# Protein abundance in Mycoplasma hominis H34 cells grown with arginine

Mycoplasma hominis is a wall-less bacterium of the human urogenital tract with a very small genome. It uses glucose poorly and gets most of its energy by breaking down arginine through the arginine dihydrolase pathway. Here the H34 strain was grown to log phase in serum-supplemented broth with added arginine as the carbon and energy source, and whole-cell protein was measured by label-free shotgun proteomics.

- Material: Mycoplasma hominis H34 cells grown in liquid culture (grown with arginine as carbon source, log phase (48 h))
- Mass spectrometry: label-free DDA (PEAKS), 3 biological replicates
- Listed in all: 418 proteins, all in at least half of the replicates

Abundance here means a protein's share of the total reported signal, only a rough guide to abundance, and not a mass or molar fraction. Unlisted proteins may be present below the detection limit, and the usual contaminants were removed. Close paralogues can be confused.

WP_012855346.1 (arginine deiminase): 7.6%; WP_012855368.1 (trigger factor): 3.9%; WP_012855632.1 (lactate dehydrogenase): 3.7%; WP_012855636.1 (ABC transporter substrate-binding protein): 3.3%; WP_012855341.1 (ornithine carbamoyltransferase): 3%; WP_012855356.1 (hypothetical protein): 2.6%; WP_012855349.1 (hypothetical protein): 2.4%; WP_012855340.1 (carbamate kinase): 2.3%; WP_012855577.1 (phosphoketolase): 2.1%; WP_012855624.1 (hypothetical protein): 2%; WP_012855654.1 (DUF885 domain-containing protein): 1.8%.
WP_012855544.1 (50S ribosomal protein L7/L12): 1.8%; WP_012855766.1 (molecular chaperone DnaK): 1.7%; WP_012855640.1 (DUF885 domain-containing protein): 1.6%; WP_012855783.1 (type I glyceraldehyde-3-phosphate dehydrogenase): 1.6%; WP_012855326.1 (phosphoglycerate kinase): 1.5%; WP_012855428.1 (peptide ABC transporter substrate-binding protein): 1.3%; WP_012855312.1 (aminopeptidase C): 1.2%; WP_012855351.1 (ABC transporter ATP-binding protein): 1.2%; WP_012855489.1 (aminopeptidase P family protein): 1.1%; WP_012855337.1 (arginine--tRNA ligase): 1.1%; WP_012855623.1 (hypothetical protein): 1.1%.
WP_012855799.1 (bifunctional oligoribonuclease/PAP phosphatase NrnA): 1%; WP_012855800.1 (bifunctional oligoribonuclease/PAP phosphatase NrnA): 0.93%; WP_012855773.1 (elongation factor Ts): 0.86%; WP_012855424.1 (elongation factor G): 0.85%; WP_012855366.1 (phosphopyruvate hydratase): 0.82%; WP_012855408.1 (alanine--tRNA ligase): 0.81%; WP_012855574.1 (50S ribosomal protein L3): 0.78%; WP_012855772.1 (30S ribosomal protein S2): 0.76%; WP_012855776.1 (amino acid permease): 0.74%; WP_012855608.1 (thymidine phosphorylase): 0.7%; WP_012855330.1 (Lmp1 protein): 0.65%.
WP_012855607.1 (deoxyribose-phosphate aldolase): 0.64%; WP_012855629.1 (ribose-phosphate pyrophosphokinase): 0.64%; WP_012855705.1 (peptidase M17): 0.61%; WP_012855723.1 (asparagine--tRNA ligase): 0.58%; WP_012855704.1 (leucyl aminopeptidase family protein): 0.57%; WP_012855581.1 (isoleucine--tRNA ligase): 0.57%; WP_012855573.1 (50S ribosomal protein L4): 0.56%; WP_012855612.1 (RNase J family beta-CASP ribonuclease): 0.55%; WP_012855788.1 (RNA-binding protein S1): 0.52%; WP_012855501.1 (50S ribosomal protein L13): 0.51%; WP_012855357.1 (30S ribosomal protein S4): 0.51%.
WP_012855681.1 (endopeptidase La): 0.46%; WP_012855691.1 (phosphopentomutase): 0.45%; WP_012855728.1 (peptidase): 0.44%; WP_012855543.1 (DNA-directed RNA polymerase subunit beta): 0.43%; WP_012855412.1 (transcription elongation factor GreA): 0.42%; WP_012855305.1 (F0F1 ATP synthase subunit beta): 0.41%; WP_012855605.1 (Cof-type HAD-IIB family hydrolase): 0.41%; WP_012855529.1 (N(G) N(G)-dimethylarginine dimethylaminohydrolase): 0.4%; WP_012855744.1 (ABC transporter ATP-binding protein): 0.4%; WP_012855575.1 (30S ribosomal protein S10): 0.38%; WP_012855395.1 (phenylalanine--tRNA ligase subunit beta): 0.38%.
WP_012855382.1 (threonine--tRNA ligase): 0.38%; WP_012855456.1 (elongation factor P): 0.37%; WP_012855682.1 (nucleotide exchange factor GrpE): 0.37%; WP_012855559.1 (50S ribosomal protein L6): 0.37%; WP_012855545.1 (50S ribosomal protein L10): 0.36%; WP_012855758.1 (guanylate kinase): 0.35%; WP_012855690.1 (proline--tRNA ligase): 0.35%; WP_012855389.1 (30S ribosomal protein S6): 0.35%; WP_012855541.1 (50S ribosomal protein L21): 0.35%; WP_012855692.1 (pyruvate kinase): 0.35%; WP_012855562.1 (50S ribosomal protein L5): 0.34%.
WP_012855282.1 (membrane protein insertase YidC): 0.33%; WP_012855542.1 (DNA-directed RNA polymerase subunit beta'): 0.33%; WP_012855387.1 (peptide deformylase): 0.33%; WP_012855331.1 (hypothetical protein): 0.32%; WP_012855546.1 (50S ribosomal protein L32): 0.32%; WP_012855572.1 (50S ribosomal protein L23): 0.31%; WP_012855618.1 (hypothetical protein): 0.31%; WP_012855672.1 (M42 family peptidase): 0.31%; WP_012855548.1 (DNA-directed RNA polymerase subunit alpha): 0.31%; WP_012855688.1 (haloacid dehalogenase): 0.31%; WP_012855673.1 (transcription termination/antitermination protein NusG): 0.31%.
WP_012855793.1 (transcription termination factor NusA): 0.3%; WP_012855689.1 (thioredoxin): 0.3%; WP_012855596.1 (membrane protein): 0.3%; WP_012855556.1 (50S ribosomal protein L15): 0.29%; WP_012855303.1 (F0F1 ATP synthase subunit alpha): 0.29%; WP_012855423.1 (30S ribosomal protein S7): 0.28%; WP_012855633.1 (glucose-6-phosphate isomerase): 0.28%; WP_012855735.1 (ribosome recycling factor): 0.28%; WP_012855622.1 (HIT family protein): 0.27%; WP_012855364.1 (50S ribosomal protein L11): 0.27%; WP_012855549.1 (30S ribosomal protein S11): 0.27%.
WP_012855787.1 (prolyl aminopeptidase): 0.27%; WP_012855568.1 (30S ribosomal protein S3): 0.26%; WP_012855385.1 (ATP-binding protein): 0.25%; WP_012855414.1 (methionine--tRNA ligase): 0.25%; WP_012855381.1 (hypothetical protein): 0.25%; WP_012855432.1 (peptide ABC transporter ATP-binding protein): 0.25%; WP_012855746.1 (hypothetical protein): 0.24%; WP_012855500.1 (30S ribosomal protein S9): 0.22%; WP_012855537.1 (hypothetical protein): 0.22%; WP_012855513.1 (Cof-type HAD-IIB family hydrolase): 0.22%; WP_012855609.1 (purine-nucleoside phosphorylase): 0.22%.
WP_012855365.1 (50S ribosomal protein L1): 0.22%; WP_012855639.1 (aspartate--ammonia ligase): 0.21%; WP_012855795.1 (translation initiation factor IF-2): 0.21%; WP_012855465.1 (aspartate--tRNA ligase): 0.21%; WP_012855460.1 (inorganic pyrophosphatase): 0.2%; WP_012855647.1 (Lmp related protein): 0.2%; WP_012855560.1 (30S ribosomal protein S8): 0.2%; WP_012855583.1 (Lmp related protein): 0.19%; WP_012855536.1 (50S ribosomal protein L19): 0.19%; WP_020002655.1 (HU family DNA-binding protein): 0.19%; WP_012855325.1 (valine--tRNA ligase): 0.19%.
WP_012855394.1 (phenylalanine--tRNA ligase subunit alpha): 0.19%; WP_012855658.1 (acetate/propionate family kinase): 0.18%; WP_012855369.1 (preprotein translocase subunit SecA): 0.18%; WP_012855620.1 (hypothetical protein): 0.18%; WP_012855557.1 (30S ribosomal protein S5 partial): 0.18%; WP_012855316.1 (1-acyl-sn-glycerol-3-phosphate acyltransferase): 0.18%; WP_012855700.1 (DNA gyrase subunit A): 0.18%; WP_012855422.1 (30S ribosomal protein S12): 0.18%; WP_012855564.1 (50S ribosomal protein L14): 0.17%; WP_012855309.1 (hypothetical protein): 0.17%; WP_012855697.1 (ATP-dependent zinc metalloprotease FtsH): 0.16%.
WP_012855558.1 (50S ribosomal protein L18): 0.16%; WP_012855534.1 (30S ribosomal protein S16): 0.16%; WP_012855318.1 (segregation/condensation protein B): 0.16%; WP_012855718.1 (hypothetical protein): 0.16%; WP_012855336.1 (hypothetical protein): 0.16%; WP_012855499.1 (30S ribosomal protein S15): 0.15%; WP_012855779.1 (acetylornithine deacetylase): 0.15%; WP_012855363.1 (FMN-dependent NADH-azoreductase): 0.15%; WP_012855719.1 (ABC transporter ATP-binding protein): 0.15%; WP_012855322.1 (Asp-tRNA(Asn)/Glu-tRNA(Gln) amidotransferase subunit GatB): 0.14%; WP_012855713.1 (glutamate--tRNA ligase): 0.14%.
WP_012855693.1 (serine--tRNA ligase): 0.14%; WP_012855588.1 (F0F1 ATP synthase subunit beta): 0.14%; WP_012855480.1 (YebC/PmpR family DNA-binding transcriptional regulator): 0.14%; WP_012855630.1 (magnesium-translocating P-type ATPase): 0.13%; WP_012855492.1 (RNA polymerase sigma factor): 0.13%; WP_012855563.1 (50S ribosomal protein L24): 0.13%; WP_012855662.1 (RpiB/LacA/LacB family sugar-phosphate isomerase): 0.13%; WP_080569069.1 (translation initiation factor IF-3): 0.13%; WP_012855582.1 (leucine--tRNA ligase): 0.13%; WP_012855483.1 (hypothetical protein): 0.12%; WP_012855403.1 (nicotinate (nicotinamide) nucleotide adenylyltransferase): 0.12%.
WP_012855578.1 (50S ribosomal protein L31): 0.12%; WP_012855470.1 (deoxyguanosine kinase): 0.12%; WP_012855539.1 (DegV family EDD domain-containing protein): 0.12%; WP_012855540.1 (50S ribosomal protein L27): 0.12%; WP_012855420.1 (hypothetical protein): 0.12%; WP_012855661.1 (hypothetical protein): 0.12%; WP_012855784.1 (hypothetical protein): 0.12%; WP_012855619.1 (HAD family phosphatase): 0.12%; WP_012855373.1 (nucleoid-associated protein YbaB/EbfC family): 0.12%; WP_012855321.1 (Asp-tRNA(Asn)/Glu-tRNA(Gln) amidotransferase GatCAB subunit A): 0.11%; WP_012855342.1 (large conductance mechanosensitive channel protein MscL): 0.11%.
WP_012855538.1 (tyrosine--tRNA ligase): 0.11%; WP_012855445.1 (ribosome biogenesis GTPase Der): 0.11%; WP_012855439.1 (molecular chaperone DnaJ): 0.11%; WP_012855739.1 (serine hydroxymethyltransferase): 0.1%; WP_012855353.1 (carbohydrate ABC transporter permease): 0.1%; WP_012855628.1 (16S rRNA (guanine(527)-N(7))-methyltransferase RsmG): 0.1%; WP_012855702.1 (Lmp related protein): 0.099%; WP_012855286.1 (DNA polymerase III subunit beta): 0.097%; WP_012855589.1 (F0F1 ATP synthase subunit alpha): 0.095%; WP_012855680.1 (elongation factor 4): 0.095%; WP_012855796.1 (30S ribosome-binding factor RbfA): 0.095%.
WP_012855714.1 (hypothetical protein): 0.091%; WP_012855437.1 (peptide chain release factor 1): 0.09%; WP_012855627.1 (ABC transporter permease): 0.089%; WP_012855301.1 (ATP synthase subunit B): 0.088%; WP_012855567.1 (50S ribosomal protein L16): 0.087%; WP_012855550.1 (30S ribosomal protein S13): 0.085%; WP_012855345.1 (hypothetical protein): 0.085%; WP_012855722.1 (hypothetical protein): 0.084%; WP_012855494.1 (glycine--tRNA ligase): 0.084%; WP_012855664.1 (YitT family protein): 0.083%; WP_012855587.1 (Lmp related protein): 0.081%.
WP_012855645.1 (hypothetical protein): 0.081%; WP_012855419.1 (hypothetical protein): 0.08%; WP_012855339.1 (23S rRNA (guanosine(2251)-2'-O)-methyltransferase RlmB): 0.079%; WP_012855406.1 (50S ribosomal protein L20): 0.078%; WP_012855726.1 (ATP-dependent DNA helicase): 0.077%; WP_012855344.1 (ketose-bisphosphate aldolase): 0.075%; WP_012855747.1 (excinuclease ABC subunit UvrB): 0.075%; WP_012855348.1 (hypothetical protein): 0.074%; WP_012855667.1 (DHH family phosphoesterase): 0.074%; WP_012855335.1 (hypothetical protein): 0.074%; WP_012855677.1 (tRNA 4-thiouridine(8) synthase ThiI): 0.071%.
WP_012855625.1 (hypothetical protein): 0.071%; WP_012855565.1 (30S ribosomal protein S17): 0.071%; WP_012855586.1 (hypothetical protein): 0.071%; WP_012855338.1 (cysteine--tRNA ligase): 0.069%; WP_012855391.1 (30S ribosomal protein S18): 0.069%; WP_012855638.1 (methionine adenosyltransferase): 0.069%; WP_012855397.1 (metallophosphatase): 0.067%; WP_012855386.1 (hypothetical protein): 0.067%; WP_012855464.1 (histidine--tRNA ligase): 0.066%; WP_012855317.1 (segregation/condensation protein A): 0.066%; WP_012855352.1 (sugar ABC transporter permease): 0.065%.
WP_012855467.1 (ribonuclease R): 0.064%; WP_012855454.1 (transketolase): 0.064%; WP_012855615.1 (prolipoprotein diacylglyceryl transferase): 0.062%; WP_012855710.1 (ABC transporter ATP-binding protein): 0.061%; WP_012855646.1 (hypothetical protein): 0.06%; WP_012855566.1 (50S ribosomal protein L29): 0.059%; WP_012855495.1 (signal recognition particle protein): 0.058%; WP_012855737.1 (PolC-type DNA polymerase III): 0.058%; WP_012855504.1 (cell division protein FtsZ): 0.058%; WP_012855686.1 (DNA polymerase III subunit alpha): 0.057%; WP_012855444.1 ((d)CMP kinase): 0.054%.
WP_012855350.1 (hypothetical protein): 0.054%; WP_012855297.1 (chaperone protein ClpB): 0.053%; WP_012855506.1 (16S rRNA (cytosine(1402)-N(4))-methyltransferase RsmH): 0.053%; WP_012855372.1 (DNA polymerase III subunit gamma/tau): 0.053%; WP_012855407.1 (tRNA 2-thiouridine(34) synthase MnmA): 0.052%; WP_012855442.1 (hypothetical protein): 0.052%; WP_012855802.1 (nicotinate phosphoribosyltransferase): 0.052%; WP_012855724.1 (glycosyltransferase family 2 protein): 0.051%; WP_012855488.1 (50S ribosomal protein L33): 0.051%; WP_012855431.1 (ABC transporter ATP-binding protein): 0.05%; WP_012855311.1 (TrkA family potassium uptake protein): 0.05%.
WP_012855533.1 (cytidine deaminase): 0.049%; WP_012855665.1 (replicative DNA helicase): 0.049%; WP_012855792.1 (type I restriction endonuclease subunit R): 0.048%; WP_012855519.1 (hypothetical protein): 0.048%; WP_012855717.1: 0.048%; WP_012855797.1 (tRNA uridine-5-carboxymethylaminomethyl(34) synthesis enzyme MnmG): 0.048%; WP_012855415.1: 0.047%; WP_012855343.1 (hypothetical protein): 0.047%; WP_012855780.1 (DNA topoisomerase 4 subunit A): 0.046%; WP_012855597.1 (ABC-F family ATPase): 0.046%; WP_012855475.1 (cobalt ABC transporter ATP-binding protein): 0.046%.
WP_012855474.1 (energy-coupling factor transporter ATPase): 0.046%; WP_012855657.1 (ABC transporter ATP-binding protein): 0.045%; WP_012855320.1 (aspartyl/glutamyl-tRNA amidotransferase subunit C): 0.045%; WP_012855288.1 (50S ribosomal protein L28): 0.045%; WP_012855590.1 (hypothetical protein): 0.045%; WP_012855616.1 (excinuclease ABC subunit UvrA): 0.044%; WP_012855801.1 (hypothetical protein): 0.044%; WP_012855523.1 (hypothetical protein): 0.044%; WP_012855411.1 (hypothetical protein): 0.043%; WP_012855701.1 (hypothetical protein): 0.043%; WP_012855734.1 (UMP kinase): 0.042%.
WP_012855471.1 (hypoxanthine phosphoribosyltransferase): 0.042%; WP_012855398.1 (transcription antitermination protein NusB): 0.041%; WP_041359639.1 (hypothetical protein): 0.041%; WP_012855374.1 (recombination protein RecR): 0.039%; WP_012855516.1 (DUF4011 domain-containing protein): 0.038%; WP_012855601.1 (hypothetical protein): 0.037%; WP_012855554.1 (adenylate kinase): 0.037%; WP_012855430.1 (ABC transporter permease): 0.037%; WP_012855730.1 (tRNA uridine-5-carboxymethylaminomethyl(34) synthesis GTPase MnmE): 0.036%; WP_012855401.1 (iron-sulfur cluster assembly scaffold protein): 0.036%; WP_012855375.1 (dTMP kinase): 0.036%.
WP_012855626.1 (ABC transporter ATP-binding protein): 0.036%; WP_020002664.1 (hypothetical protein): 0.035%; WP_012855553.1 (type I methionyl aminopeptidase): 0.035%; WP_012855666.1 (50S ribosomal protein L9): 0.035%; WP_012855695.1 (aminoacyl-tRNA hydrolase): 0.035%; WP_012855421.1 (hypothetical protein): 0.035%; WP_012855463.1 (protein-export membrane protein): 0.035%; WP_012855400.1 (aminotransferase class V-fold PLP-dependent enzyme): 0.035%; WP_012855741.1 (DAK2 domain-containing protein): 0.034%; WP_012855302.1 (ATP synthase F1 subunit delta): 0.034%; WP_012855517.1 (triosephosphate isomerase): 0.034%.
WP_012855319.1 (RluA family pseudouridine synthase): 0.033%; WP_012855440.1 (type I DNA topoisomerase): 0.033%; WP_012855614.1 (FAD-binding protein): 0.032%; WP_012855631.1 (phosphonates import ATP-binding protein phnC): 0.032%; WP_012855410.1 (hypothetical protein): 0.032%; WP_012855781.1 (type IIA DNA topoisomerase subunit B): 0.031%; WP_012855477.1 (NAD-dependent DNA ligase LigA): 0.031%; WP_012855709.1 (hypothetical protein): 0.031%; WP_012855446.1 (NAD(P)H-dependent glycerol-3-phosphate dehydrogenase): 0.03%; WP_012855521.1 (hypothetical protein): 0.03%; WP_012855498.1 (tRNA (cytidine(34)-2'-O)-methyltransferase): 0.029%.
WP_012855367.1 (hypothetical protein): 0.028%; WP_012855449.1 (hypothetical protein): 0.028%; WP_012855656.1 (ABC transporter ATP-binding protein): 0.027%; WP_012855304.1 (ATP synthase F1 subunit gamma): 0.026%; WP_012855284.1 (50S ribosomal protein L34): 0.026%; WP_012855507.1 (transcriptional regulator MraZ): 0.025%; WP_012855327.1 (hypothetical protein): 0.025%; WP_012855383.1 (tryptophan--tRNA ligase): 0.025%; WP_012855595.1 (putative immunoglobulin-blocking virulence protein): 0.024%; WP_012855405.1 (50S ribosomal protein L35): 0.024%; WP_012855785.1 (hypothetical protein): 0.023%.
WP_012855727.1 (hypothetical protein): 0.023%; WP_041359585.1 (hypothetical protein): 0.023%; WP_012855584.1 (hypothetical protein): 0.022%; WP_012855289.1 (ribosomal RNA small subunit methyltransferase A): 0.022%; WP_012855762.1 (ribulose-phosphate 3-epimerase): 0.021%; WP_012855592.1 (hypothetical protein): 0.021%; WP_012855635.1 (ABC transporter substrate-binding protein): 0.021%; WP_012855333.1 (redox-regulated ATPase YchF): 0.019%; WP_012855606.1 (uracil phosphoribosyltransferase): 0.019%; WP_012855285.1 (chromosomal replication initiator protein DnaA): 0.019%; WP_012855377.1 (16S rRNA (cytidine(1402)-2'-O)-methyltransferase): 0.019%.
WP_012855290.1 (TatD family deoxyribonuclease): 0.019%; WP_012855332.1 (thymidine kinase): 0.019%; WP_080569063.1 (deoxycytidylate deaminase): 0.018%; WP_041359663.1 (hypothetical protein): 0.018%; WP_012855426.1 (DUF1846 domain-containing protein): 0.018%; WP_012855641.1 (oligoendopeptidase F): 0.018%; WP_012855496.1 (SGNH/GDSL hydrolase family protein): 0.018%; WP_012855600.1 (hypothetical protein): 0.017%; WP_012855593.1 (DUF2714 domain-containing protein): 0.017%; WP_012855729.1 (hypothetical protein): 0.017%; WP_012855642.1 (adenine phosphoribosyltransferase): 0.017%.
WP_012855687.1 (5'-3' exonuclease): 0.017%; WP_012855663.1 (YitT family protein): 0.016%; WP_012855509.1 (ABC transporter ATP-binding protein): 0.015%; WP_012855409.1 (Holliday junction resolvase RuvX): 0.015%; WP_012855393.1 (replication-associated recombination protein A): 0.015%; WP_012855763.1 (hypothetical protein): 0.015%; WP_012855761.1 (ribosome small subunit-dependent GTPase A): 0.015%; WP_012855721.1 (spermidine/putrescine ABC transporter permease): 0.015%; WP_012855742.1 (phosphate acyltransferase PlsX): 0.014%; WP_012855694.1 (exodeoxyribonuclease V subunit alpha): 0.014%; WP_012855413.1 (tRNA1(Val) (adenine(37)-N6)-methyltransferase): 0.014%.
WP_012855476.1 (energy-coupling factor transporter transmembrane protein EcfT): 0.013%; WP_012855745.1 (Virulence-associated protein D): 0.013%; WP_012855484.1 (CDP-diacylglycerol--glycerol-3-phosphate 3-phosphatidyltransferase): 0.013%; WP_012855669.1 (tRNA (adenosine(37)-N6)-threonylcarbamoyltransferase complex transferase subunit TsaD): 0.013%; WP_012855580.1 (signal peptidase II): 0.013%; WP_012855402.1 (DNA polymerase IV): 0.012%; WP_012855708.1 (methionyl-tRNA formyltransferase): 0.012%; WP_012855720.1 (ABC transporter permease): 0.012%; WP_012855555.1 (preprotein translocase subunit SecY): 0.012%; WP_012855399.1 (TlyA family rRNA (cytidine-2'-O)-methyltransferase): 0.012%; WP_012855576.1 (hypothetical protein): 0.011%.
WP_012855675.1 (50S ribosomal protein L33): 0.011%; WP_012855429.1 (ABC transporter permease): 0.011%; WP_012855396.1 (recombinase RecA): 0.011%; WP_012855493.1 (DNA primase): 0.011%; WP_012855457.1 (NAD(+) synthase): 0.011%; WP_012855643.1 (ribonuclease J): 0.011%; WP_012855789.1 (type I restriction-modification system subunit M): 0.01%; WP_012855782.1 (hypothetical protein): 0.01%; WP_012855611.1 (hypothetical protein): 0.01%; WP_012855497.1 (ribosome biogenesis GTPase YlqF): 0.01%; WP_012855775.1 (cysteine hydrolase): 0.0095%.
WP_012855532.1 (XRE family transcriptional regulator): 0.0095%; WP_012855508.1 (ABC transporter ATP-binding protein): 0.0093%; WP_012855355.1 (hypothetical protein): 0.0092%; WP_012855743.1 (ribonuclease III): 0.0091%; WP_012855520.1 (hypothetical protein): 0.009%; WP_012855491.1 (deoxyribonuclease IV): 0.0089%; WP_012855306.1 (hypothetical protein): 0.0087%; WP_012855359.1 (hypothetical protein): 0.0085%; WP_012855433.1 (rRNA pseudouridine synthase): 0.0085%; WP_012855308.1 (hypothetical protein): 0.0084%; WP_012855637.1 (ABC transporter permease): 0.0083%.
WP_012855670.1 (hypothetical protein): 0.0082%; WP_012855448.1 (DUF2779 domain-containing protein): 0.0081%; WP_012855291.1 (hypothetical protein): 0.008%; WP_012855450.1 (hypothetical protein): 0.008%; WP_012855418.1 (RluA family pseudouridine synthase): 0.0076%; WP_012855515.1 (riboflavin biosynthesis protein): 0.0076%; WP_012855634.1 (hypothetical protein): 0.0075%; WP_012855485.1 (hypothetical protein): 0.0075%; WP_012855354.1 (hypothetical protein): 0.007%; WP_012855613.1 (hypothetical protein): 0.0068%; WP_012855307.1 (hypothetical protein): 0.0066%.
WP_020002555.1 (DUF402 domain-containing protein): 0.0063%; WP_012855502.1 (16S rRNA (uracil(1498)-N(3))-methyltransferase): 0.0062%; WP_012855716.1 (rRNA maturation RNase YbeY): 0.0061%; WP_012855452.1 (peptide ABC transporter permease): 0.0061%; WP_012855535.1 (tRNA (guanosine(37)-N1)-methyltransferase TrmD): 0.006%; WP_012855660.1 (DNA-formamidopyrimidine glycosylase): 0.006%; WP_012855668.1 (YihA family ribosome biogenesis GTP-binding protein): 0.0059%; WP_012855696.1 (tRNA lysidine(34) synthetase TilS): 0.0059%; WP_012855604.1 (ribonuclease HIII): 0.0058%; WP_041359605.1 (hypothetical protein): 0.0057%; WP_012855707.1 (uracil-DNA glycosylase): 0.0056%.
WP_012855511.1 (hypothetical protein): 0.0056%; WP_080569060.1 (hypothetical protein): 0.0056%; WP_012855585.1 (hypothetical protein): 0.0053%; WP_012855323.1 (hypothetical protein): 0.0053%; WP_012855482.1 (glucan 1 6-alpha-glucosidase): 0.0049%; WP_012855794.1 (DUF448 domain-containing protein): 0.0048%; WP_012855453.1 (alcohol dehydrogenase): 0.0046%; WP_012855525.1 (hypothetical protein): 0.0042%; WP_012855683.1 (heat-inducible transcriptional repressor HrcA): 0.004%; WP_012855481.1 (DNA polymerase III subunit delta): 0.0039%; WP_012855594.1 (hypothetical protein): 0.0039%.
WP_012855287.1 (RNA-binding S4 domain-containing protein): 0.0039%; WP_012855731.1 (23S rRNA (uracil(1939)-C(5))-methyltransferase RlmD): 0.0038%; WP_012855725.1 (RDD family protein): 0.0038%; WP_012855591.1 (hypothetical protein): 0.0035%; WP_080569061.1 (hypothetical protein): 0.0034%; WP_012855527.1 (hypothetical protein): 0.0032%; WP_012855441.1 (Lmp3 protein): 0.003%; WP_012855740.1 (hypothetical protein): 0.0029%; WP_012855514.1 (RNA methyltransferase): 0.0027%; WP_012855756.1 (hypothetical protein): 0.0026%; WP_012855552.1 (translation initiation factor IF-1): 0.0026%.
WP_012855315.1 (holo-ACP synthase): 0.0026%; WP_012855380.1 (hypothetical protein): 0.0025%; WP_012855283.1 (ribonuclease P protein component): 0.0024%; WP_012855671.1 (tRNA (adenosine(37)-N6)-threonylcarbamoyltransferase complex ATPase subunit type 1 TsaE): 0.0023%; WP_012855512.1 (tRNA pseudouridine(55) synthase TruB): 0.002%; WP_012855376.1 (DNA polymerase III subunit): 0.0019%; WP_012855786.1 (MATE family efflux transporter): 0.0018%; WP_012855760.1 (serine/threonine protein kinase): 0.0017%; WP_012855390.1 (single-stranded DNA-binding protein): 0.0016%; WP_012855528.1 (hypothetical protein): 0.0016%; WP_012855759.1 (serine/threonine-protein phosphatase): 0.0016%.
WP_012855299.1 (F0F1 ATP synthase subunit A): 0.0015%; WP_012855684.1 (hypothetical protein): 0.0012%; WP_012855736.1 (phosphatidate cytidylyltransferase): 0.0011%; WP_080569062.1 (hypothetical protein): 0.001%; WP_012855370.1 (NUDIX domain-containing protein): 0.001%; WP_080569070.1 (restriction endonuclease subunit S): 0.00081%; WP_012855472.1 (hypothetical protein): 0.00081%; WP_012855617.1 (hypothetical protein): 0.00065%; WP_012855778.1 (transcriptional regulator): 0.00044%; WP_012855757.1 (16S rRNA (guanine(966)-N(2))-methyltransferase RsmD): 0.00038%; WP_012855599.1 (restriction endonuclease subunit S): 0.00021%.

Arginine deiminase heads the list, with ornithine carbamoyltransferase and carbamate kinase also near the top; together these are the three enzymes of the arginine dihydrolase pathway. The thymidine-catabolising enzymes thymidine phosphorylase, deoxyribose-phosphate aldolase and phosphopentomutase are also readily detected under these conditions. The search covered only Mycoplasma proteins, so horse serum proteins from the medium would not appear.